## Syntaxin-binding protein 5-like (Stxbp5l) in Mus musculus

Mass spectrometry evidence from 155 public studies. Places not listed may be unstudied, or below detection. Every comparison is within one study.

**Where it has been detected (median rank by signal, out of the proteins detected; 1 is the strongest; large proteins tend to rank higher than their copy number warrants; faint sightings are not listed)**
thalamus [no. 580 of 8800 (1 study)]
dentate gyrus [no. 750 of 4700 (1 study)]
prefrontal cortex [no. 1100 of 5600 (4 studies, 650 to 1800)]
medial prefrontal cortex [no. 730 of 2400 (1 study)]
cerebral cortex [no. 1100 of 5000 (13 studies, middle half 1000 to 1600)]
hippocampus [no. 1100 of 4200 (41 studies, middle half 850 to 1300)]
brain [no. 1300 of 5000 (41 studies, middle half 980 to 1800)]
striatum [no. 1600 of 6100 (6 studies, 850 to 1800)]
corpus callosum [no. 1500 of 5100 (2 studies, 1300 to 1700)]
frontal cortex [no. 1600 of 5400 (2 studies, 1400 to 1800)]
hypothalamus [no. 1800 of 6300 (5 studies, 820 to 2100)]
cerebellum [no. 1800 of 5500 (9 studies, middle half 1400 to 2300)]
olfactory bulb [no. 1500 of 3600 (3 studies, 1500 to 1900)]
quadriceps muscle [no. 1400 of 3100 (1 study)]
spinal cord [no. 1900 of 5300 (2 studies, 1600 to 2100)]
nucleus accumbens [no. 2000 of 5400 (1 study)]
hippocampal graft (Homo sapiens with Mus musculus) [no. 2500 of 7600 (1 study)]
cultured hippocampal neurons [no. 2000 of 4400 (1 study)]
hippocampal neurons [no. 2800 of 8000 (1 study)]
cortex [no. 2300 of 5400 (2 studies, 1400 to 3200)]
hippocampal CA pyramidal cell layer [no. 1900 of 3800 (1 study)]
Purkinje cells [no. 1700 of 2600 (1 study)]
ventral tegmental area [no. 2000 of 3200 (1 study)]
primary neurons [no. 3500 of 9200 (1 study)]
forebrain [no. 3200 of 7600 (1 study)]
mixed forebrain culture [no. 2300 of 3300 (1 study)]
dentate gyrus granule cell layer [no. 2600 of 3700 (1 study)]
sciatic nerve [no. 3600 of 6800 (2 studies, 2400 to 4800)]
dorsal root ganglion [no. 4600 of 8800 (2 studies, 4300 to 4900)]
femur [no. 4000 of 6200 (1 study)]
retina [no. 4600 of 7500 (2 studies, 3900 to 5200)]
pancreatic islets [no. 5100 of 8400 (3 studies, 3200 to 5500)]

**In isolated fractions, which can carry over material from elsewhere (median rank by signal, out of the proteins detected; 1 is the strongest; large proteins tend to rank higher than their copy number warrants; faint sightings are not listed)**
brain, membranes [no. 240 of 3900 (3 studies, 230 to 1100)]
forebrain, integral membranes [no. 230 of 1900 (1 study)]
cerebellum, synaptic membranes [no. 320 of 3000 (1 study)]
hippocampus, synaptic membranes [no. 370 of 2900 (1 study)]
cerebral cortex, synaptoneurosomes [no. 730 of 8600 (1 study)]
prefrontal cortex, synaptic membranes [no. 450 of 3100 (1 study)]
cerebral cortex, synaptosomes [no. 660 of 6400 (2 studies, 490 to 820)]
brain, synaptosomes [no. 410 of 1800 (1 study)]
hippocampus, synaptosomes [no. 710 of 4900 (4 studies, 380 to 830)]
brain, synaptoneurosomes [no. 690 of 4300 (1 study)]
hippocampus, FACS-sorted mossy fiber synaptosomes [no. 560 of 2400 (1 study)]
striatum, synaptic membranes [no. 610 of 2700 (2 studies, 520 to 690)]
cerebral cortex, cytosol [no. 1100 of 8200 (1 study)]
hippocampus, cytosol [no. 1100 of 7800 (1 study)]
brain, synaptic vesicles [no. 740 of 3100 (1 study)]
striatum, synaptosomes [no. 1500 of 7800 (1 study)]
brain and spinal cord, myelin [no. 1200 of 4400 (1 study)]
inferior colliculus, synaptosome-enriched P2 fraction [no. 1300 of 4700 (1 study)]

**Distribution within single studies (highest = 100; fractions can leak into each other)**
brain 100, kidney 25, liver 22
brain 100, kidney 23, liver 23
brain 100
sciatic nerve 100, dorsal spinal cord 95, dorsal root ganglion 31

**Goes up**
4 weeks vs 1 week of age — brain of C57BL/6J mice — 3.6× (n=9)

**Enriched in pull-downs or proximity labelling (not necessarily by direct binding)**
astrocyte TurboID endfoot pull-down vs tdTomato control pull-down, both PBS-injected — streptavidin pull-downs of biotinylated proteins from isolated cortical blood vessels of adult mice with astrocyte-specific AAV expression — quantified only in TurboID PBS (n=3)
astrocyte TurboID endfoot pull-down vs tdTomato control pull-down, both LPS-injected — streptavidin pull-downs of biotinylated proteins from isolated cortical blood vessels of adult mice with astrocyte-specific AAV expression — quantified only in TurboID LPS (n=3)
TGOLN BioID pull-down vs luciferase BioID control — BioID streptavidin pull-downs from cultured mouse cortical neurons — 2.1× (n=3)

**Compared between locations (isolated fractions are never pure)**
isolated brain endothelial cells vs full brain tissue — Mus musculus — 96× lower (n=4)
dentate gyrus granule cells vs CA pyramidal cells — Mus musculus — 1.8× lower (n=2)
dorsal spinal cord vs dorsal root ganglia — Mus musculus — 3× higher (n=6)
kidney vs brain — Mus musculus — 4.1× lower (n=2)
kidney vs brain — Mus musculus — 4.4× lower (n=2)
liver vs brain — Mus musculus — 4.5× lower (n=2)

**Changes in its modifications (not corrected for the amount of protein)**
S693 phosphorylation (Q5DQR4): TrkC D240A;D242A knock-in vs wild type — cortex of 4-6 week-old mice — 1.8× lower (n=4)
S770 phosphorylation (Q5DQR4): norepinephrine (30 min) vs untreated — isolated pancreatic islets of mice — 1.8× lower (n=3)
S771 phosphorylation (Q5DQR4): norepinephrine (30 min) vs untreated — isolated pancreatic islets of mice — 1.7× lower (n=3)
S815 phosphorylation (Q5DQR4): TrkC D240A;D242A knock-in vs wild type — cortex of 4-6 week-old mice — 1.6× lower (n=4)
S822 phosphorylation (Q5DQR4): pilocarpine-induced status epilepticus vs mock treatment, both 4 h after, diazepam given to both — hippocampus of adult male C57BL/6N mice — 1.5× lower (n=4)
T1092 phosphorylation (Q5DQR4): pilocarpine-induced status epilepticus vs mock treatment, both 4 h after, diazepam given to both — hippocampus of adult male C57BL/6N mice — 1.4× lower (n=4)